## Sik3, non-specific serine/threonine protein kinase, Drosophila melanogaster

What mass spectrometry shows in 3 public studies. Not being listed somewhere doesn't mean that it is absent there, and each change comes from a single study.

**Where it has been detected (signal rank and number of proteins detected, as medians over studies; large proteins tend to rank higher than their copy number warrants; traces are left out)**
- prepupa — rank 2300 of 6900 (1 study)

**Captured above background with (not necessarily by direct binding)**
- oligo-dT polyA+ RNA pull-downs from Drosophila S2 cells | UV crosslinked vs non-crosslinked | quantified only in UV (n=3)
- anti-GFP pull-downs from salivary glands of third instar Drosophila melanogaster larvae | MIM-Emerald pull-down vs yw control pull-down | 3.8x (n=4)